## Stercobilin

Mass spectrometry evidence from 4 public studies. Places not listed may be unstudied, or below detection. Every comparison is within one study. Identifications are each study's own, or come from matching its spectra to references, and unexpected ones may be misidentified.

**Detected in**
* jejunum lumen (Homo sapiens) [1 study]
* feces (Homo sapiens) [1 study]
* urine (Homo sapiens) [1 study]
* feces (microbial community with Homo sapiens) [1 study]

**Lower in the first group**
* feces of infants and young children; age 2 months vs birth: 82× (n=40)
* feces of infants and young children; age 6 months vs birth: 81× (n=40)